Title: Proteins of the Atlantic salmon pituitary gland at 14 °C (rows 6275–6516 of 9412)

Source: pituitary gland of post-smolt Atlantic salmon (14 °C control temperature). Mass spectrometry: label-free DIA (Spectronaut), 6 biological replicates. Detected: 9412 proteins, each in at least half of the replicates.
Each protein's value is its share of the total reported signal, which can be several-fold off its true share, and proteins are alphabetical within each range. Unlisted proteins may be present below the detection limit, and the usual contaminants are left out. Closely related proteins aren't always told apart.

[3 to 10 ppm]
- acin1 – Apoptotic chromatin condensation inducer in the nucleus
- actr6 – Actin-related protein 6
- AMPD3 – AMP deaminase
- ano5 – Anoctamin
- ap4e1 – AP-4 complex subunit epsilon-1 isoform X1
- ATG4B – Cysteine protease
- BCS1 – Mitochondrial chaperone BCS1
- CBR4 – Carbonyl reductase 4
- CI046 – C9orf46
- CLIC2 – Chloride intracellular channel protein
- COG8 – Conserved oligomeric Golgi complex subunit 8
- COMD3 – COMM domain-containing protein 3
- coq4 – Ubiquinone biosynthesis protein COQ4 homolog, mitochondrial
- CPLX1 – Complexin-1
- cssa25h2orf49 – Ashwin
- cssa28h17orf62 – Essential for reactive oxygen species protein
- ctif – CBP80/20-dependent translation initiation factor isoform X1
- ELOC – Elongin-C
- ENDD1 – Endonuclease domain-containing 1 protein
- FA82B – Regulator of microtubule dynamics protein 1
- fam129a – Protein Niban
- fry – Protein furry homolog isoform X1
- fundc2 – FUN14 domain-containing protein 2
- GNAI2 – Guanine nucleotide-binding protein G(I) subunit alpha-2-like
- gpaa1 – Glycosylphosphatidylinositol anchor attachment 1 protein
- hacl1 – 2-hydroxyacyl-CoA lyase 1
- hectd1 – E3 ubiquitin-protein ligase
- hoga1 – 4-hydroxy-2-oxoglutarate aldolase, mitochondrial
- hs1bp3 – HCLS1-binding protein 3
- ift52 – Intraflagellar transport protein 52 homolog
- INT4 – Integrator complex subunit 4
- klhdc2 – Kelch domain-containing protein 2
- LOC100194644 – Phosphoglycerate mutase
- LOC100196865 – Noelin isoform X2
- LOC101448032 – Alpha-mannosidase
- LOC106560331 – Glutamine synthetase
- LOC106560911 – Ubiquinone biosynthesis protein
- LOC106560994 – Protein MON2 homolog
- LOC106561348 – Hypoxanthine-guanine phosphoribosyltransferase-like isoform X1
- LOC106561826 – Synaptotagmin-7-like
- LOC106561860 – von Willebrand factor-like
- LOC106561949 – Diacylglycerol kinase
- LOC106562110 – Alpha-parvin-like
- LOC106562151 – Tight junction protein ZO-1-like isoform X1
- LOC106562888 – Amino acid transporter
- LOC106562962 – Collagen alpha-1(V) chain-like isoform X1
- LOC106563047 – Homer protein homolog 1-like isoform X1
- LOC106563406 – Protein FAM98B-like isoform X2
- LOC106563648 – Neurobeachin-like isoform X1
- LOC106563942 – Phosphatidylinositol transfer protein alpha isoform-like
- LOC106564242 – GTPase IMAP family member 7-like
- LOC106564343 – protein-serine/threonine phosphatase
- LOC106564392 – Active regulator of SIRT1
- LOC106564657 – Mitochondrial Rho GTPase
- LOC106565202 – Syntaxin-18
- LOC106565440 – Plasticin-like
- LOC106565779 – DNA topoisomerase I
- LOC106565984 – Voltage-dependent calcium channel subunit alpha-2/delta-2-like
- LOC106565990 – ADP-ribosylation factor-like protein 8B-A isoform X1
- LOC106566786 – RBR-type E3 ubiquitin transferase
- LOC106566852 – von Willebrand factor A domain-containing protein 1-like
- LOC106566971 – Far upstream element-binding protein 3-like isoform X1
- LOC106567000 – Disco-interacting protein 2 homolog B-A isoform X1
- LOC106567098 – Alpha-tocopherol transfer protein-like isoform X1
- LOC106567671 – E3 ubiquitin-protein ligase CBL
- LOC106568136 – Serine/threonine-protein phosphatase
- LOC106568695 – Probable G-protein coupled receptor 158
- LOC106568699 – ATP-dependent zinc metalloprotease YME1L1-like isoform X1
- LOC106568747 – phosphatidylinositol-4,5-bisphosphate 3-kinase
- LOC106569207 – Solute carrier family 12 member 7-like isoform X1
- LOC106569582 – Succinate dehydrogenase cytochrome b560 subunit, mitochondrial
- LOC106569798 – Netrin-G2-like
- LOC106569799 – WD repeat-containing protein 48
- LOC106569926 – Leucine-rich repeat-containing protein 16A-like isoform X1
- LOC106570128 – Apolipoprotein Eb-like
- LOC106570805 – Frataxin, mitochondrial
- LOC106571303 – Protein-L-isoaspartate(D-aspartate) O-methyltransferase-like isoform X1
- LOC106571483 – 28S ribosomal protein S18a, mitochondrial-like
- LOC106571593 – Serine/threonine protein phosphatase 2A regulatory subunit
- LOC106571713 – Uridine diphosphate glucose pyrophosphatase-like
- LOC106572178 – Polypeptide N-acetylgalactosaminyltransferase 16-like
- LOC106572275 – acylaminoacyl-peptidase
- LOC106572381 – Testis-specific Y-encoded-like protein 1 isoform X1
- LOC106572718 – Voltage-dependent L-type calcium channel subunit beta-1-like
- LOC106572864 – Synaptophysin-like protein 2
- LOC106572869 – Heat shock 70 kDa protein-like
- LOC106572871 – AMP deaminase 2-like
- LOC106572909 – Laminin subunit alpha-5-like
- LOC106572920 – Methyl-CpG-binding protein 2-like isoform X1
- LOC106573060 – Probable 2-oxoglutarate dehydrogenase E1 component DHKTD1, mitochondrial
- LOC106573071 – Lamina-associated polypeptide 2, isoform beta-like
- LOC106573194 – Protein C12orf4 homolog
- LOC106573934 – Small glutamine-rich tetratricopeptide repeat (TPR)-containing
- LOC106574114 – Protein XRP2
- LOC106574168 – WD repeat-containing protein 47-like isoform X1
- LOC106574302 – Trafficking protein particle complex subunit 10-like isoform X1
- LOC106574758 – Kinesin heavy chain isoform 5C-like
- LOC106575015 – ADP-ribosylation factor-like protein 6
- LOC106575823 – Microtubule-associated protein
- LOC106575915 – Zinc finger CCCH domain-containing protein 13-like isoform X4
- LOC106575986 – Kinesin-like protein KIF21A isoform X1
- LOC106576390 – Oocyte zinc finger protein XlCOF22-like
- LOC106577969 – Purkinje cell protein 4-like protein 1
- LOC106578559 – Rho GTPase-activating protein 12-like isoform X1
- LOC106578954 – Phosphatidylinositol 3,4,5-trisphosphate 3-phosphatase and dual-specificity protein phosphatase PTEN
- LOC106579102 – G protein-activated inward rectifier potassium channel 1
- LOC106579145 – E3 ubiquitin-protein ligase UBR5-like isoform X1
- LOC106579513 – Cyclin-dependent kinase 8
- LOC106579593 – Apoptosis regulator Bcl-2-like
- LOC106580477 – Dyslexia-associated protein KIAA0319-like isoform X1
- LOC106580689 – WD repeat and FYVE domain-containing protein 1
- LOC106580817 – non-specific serine/threonine protein kinase
- LOC106580939 – Pleckstrin homology-like domain family B member 1 isoform X1
- LOC106581020 – Serine protease K12H4.7
- LOC106581666 – Collagen alpha-3(VI) chain-like isoform X1
- LOC106582145 – GA-binding protein alpha chain-like
- LOC106582227 – A-kinase anchor protein 17A-like
- LOC106582245 – Succinate--CoA ligase
- LOC106582750 – RNA-binding protein 5-B-like isoform X1
- LOC106582807 – Glutamate receptor
- LOC106582863 – Inositol 1,4,5-trisphosphate receptor
- LOC106583020 – protein-tyrosine-phosphatase
- LOC106583071 – Interferon regulatory factor 6-like
- LOC106583180 – SLIT-ROBO Rho GTPase-activating protein 3 isoform X1
- LOC106584474 – Plexin-B2-like
- LOC106585063 – REST corepressor 3-like isoform X1
- LOC106585394 – Glycine cleavage system P protein
- LOC106585689 – Guanine nucleotide-binding protein G(Q) subunit alpha
- LOC106585805 – Drebrin-like protein B
- LOC106586262 – Dedicator of cytokinesis protein 9-like isoform X1
- LOC106586394 – Signal transducing adapter molecule 2-like
- LOC106586831 – Diacylglycerol kinase
- LOC106586919 – Myc box-dependent-interacting protein 1-like
- LOC106587111 – Growth factor receptor-bound protein 2-like
- LOC106587413 – Inactive serine/threonine-protein kinase VRK3-like
- LOC106587802 – Fibrillin-2-like
- LOC106588060 – Golgi apparatus protein 1
- LOC106589408 – DNA-directed RNA polymerase II subunit 1-like isoform X1
- LOC106590380 – GTP-binding protein Rheb-like isoform X1
- LOC106590402 – E3 ubiquitin-protein ligase RNF31-like
- LOC106590502 – MAP7 domain-containing protein 2-like
- LOC106590661 – Eyes absent homolog
- LOC106591047 – Kinesin-associated protein 3-like
- LOC106591060 – Ankyrin-2-like
- LOC106591090 – Neurobeachin-like
- LOC106591551 – Microfibril-associated glycoprotein 4-like
- LOC106591656 – Paralemmin-1-like
- LOC106591834 – Collagen alpha-2(VI) chain-like
- LOC106592072 – Ubiquitin carboxyl-terminal hydrolase 8-like
- LOC106592201 – Coatomer subunit beta'-like
- LOC106592264 – Lysophosphatidylcholine acyltransferase 1-like
- LOC106594904 – Zinc fingers and homeoboxes protein 1-like
- LOC106595606 – Pollen-specific leucine-rich repeat extensin-like protein 1
- LOC106595750 – Beta-1-syntrophin-like
- LOC106596806 – GTP-binding protein Rheb-like
- LOC106598065 – Abl interactor 1-like
- LOC106599449 – ubiquitinyl hydrolase 1
- LOC106599721 – adenylate cyclase
- LOC106600207 – Caspase-8-like
- LOC106600985 – Voltage-dependent L-type calcium channel subunit beta-1
- LOC106601341 – Mucin-17-like isoform X1
- LOC106601484 – Forkhead box protein K2-like isoform X1
- LOC106601624 – Protein LBH
- LOC106602020 – Acyl-CoA synthetase family member 2, mitochondrial-like
- LOC106602090 – Huntingtin-like
- LOC106602535 – Protein PALS1
- LOC106602556 – Protocadherin Fat 1-like isoform X1
- LOC106602775 – Leucine-rich repeats and immunoglobulin-like domains protein 1 isoform X1
- LOC106602907 – Transcription elongation factor spt6
- LOC106603287 – Galectin
- LOC106603515 – A-kinase anchor protein 10, mitochondrial-like
- LOC106604146 – Transforming growth factor-beta-induced protein ig-h3-like
- LOC106604316 – RUN and FYVE domain-containing protein 1-like isoform X1
- LOC106604583 – Leukocyte cell-derived chemotaxin-2-like isoform X1
- LOC106604622 – Protocadherin Fat 4-like
- LOC106604901 – Ras-related protein Rab-33A-like
- LOC106605621 – Suppressor of tumorigenicity 14 protein homolog isoform X1
- LOC106605724 – Zinc-binding protein A33-like
- LOC106605745 – Myosin-10-like
- LOC106605918 – Zinc finger protein 318-like
- LOC106606498 – DnaJ homolog subfamily A member 3, mitochondrial-like isoform X1
- LOC106607137 – GTPase IMAP family member 7-like
- LOC106607147 – Trinucleotide repeat-containing gene 6B protein-like
- LOC106608364 – Neuroblastoma-amplified sequence-like
- LOC106608927 – Echinoderm microtubule-associated protein-like 1 isoform X1
- LOC106608984 – Uncharacterized protein apold1b isoform X8
- LOC106609299 – Filamin-C-like isoform X1
- LOC106609350 – PHD finger-like domain-containing protein 5A isoform X2
- LOC106609404 – Golgin subfamily B member 1-like isoform X1
- LOC106609605 – Exocyst complex component Sec8
- LOC106609608 – Exocyst complex component Sec8
- LOC106609610 – Exocyst complex component Sec8
- LOC106609956 – Ciliary neurotrophic factor
- LOC106610723 – Disintegrin and metalloproteinase domain-containing protein 17-like isoform X1
- LOC106611037 – Tetratricopeptide repeat protein 8-like isoform X1
- LOC106611281 – ELM2 and SANT domain-containing protein 1-like
- LOC106611755 – Acidic fibroblast growth factor intracellular-binding protein-like
- LOC106612366 – Coagulation factor IX-like
- LOC106612408 – RUN and FYVE domain-containing protein 2-like isoform X1
- LOC106612633 – Transgelin
- LOC106613385 – Hexosyltransferase
- LOC106613613 – Lipid phosphate phosphatase-related protein type 3-like
- LOC106613802 – Guanine nucleotide-binding protein subunit alpha-11 isoform X2
- LYSC2 – Lysozyme C II
- mdh1b – Malate dehydrogenase 1B
- mlf2 – Myeloid leukemia factor 2 isoform X1
- mllt4 – Afadin isoform X2
- MMUM – Homocysteine S-methyltransferase
- MOV10 – RNA helicase
- MT-ND5 – NADH-ubiquinone oxidoreductase chain 5
- nedd4l – HECT-type E3 ubiquitin transferase
- nisch – Nischarin
- nit1 – Nitrilase homolog 1
- NPL – N-acetylneuraminate lyase
- nrxn1 – Neurexin-1-beta isoform X1
- nt5e – 5'-nucleotidase
- NTAN1 – N-terminal asparagine amidohydrolase
- optn – Optineurin
- PCY2 – ethanolamine-phosphate cytidylyltransferase
- pelo – Protein pelota homolog
- pk – Pyruvate kinase
- ppp4r3b – Serine/threonine-protein phosphatase 4 regulatory subunit 3B isoform X1
- prkd2 – protein kinase C
- ptcd3 – pentatricopeptide repeat domain-containing protein 3, mitochondrial
- RPC4 – DNA-directed RNA polymerase III subunit RPC4
- RT32 – 39S ribosomal protein L42, mitochondrial-like
- scfd2 – Sec1 family domain-containing protein 2
- selu – Selenoprotein U
- sepsecs – O-phosphoseryl-tRNA(Sec) selenium transferase
- snap29 – Synaptosomal-associated protein 29
- snx15 – Sorting nexin-15
- snx9 – Sorting nexin
- SQSTM – Sequestosome-1
- tbc1d5 – TBC1 domain family member 5 isoform X1
- tep1 – Telomerase protein component 1
- thsd7a – Thrombospondin type-1 domain-containing protein 7A
- TIM14 – Mitochondrial import inner membrane translocase subunit TIM14
- tmem201 – Transmembrane protein 201 isoform X1
- ttc27 – Tetratricopeptide repeat protein 27
- uhrf1bp1 – UHRF1-binding protein 1 isoform X1
- vsig10 – V-set and immunoglobulin domain-containing protein 10
- wdr45 – WD repeat domain phosphoinositide-interacting protein 4